**Dr1 – Protein Dr1, Cricetulus griseus**

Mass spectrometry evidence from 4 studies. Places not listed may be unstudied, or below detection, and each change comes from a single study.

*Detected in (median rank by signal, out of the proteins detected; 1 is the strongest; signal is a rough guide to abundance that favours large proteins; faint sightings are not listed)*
  CHO cells	rank 730 of 1100 (1 study)
  CHO-K1 cells	rank 2000 of 4400 (3 studies, 1400 to 2900)
  CHO-K1GS cells	rank 3000 of 4700 (1 study)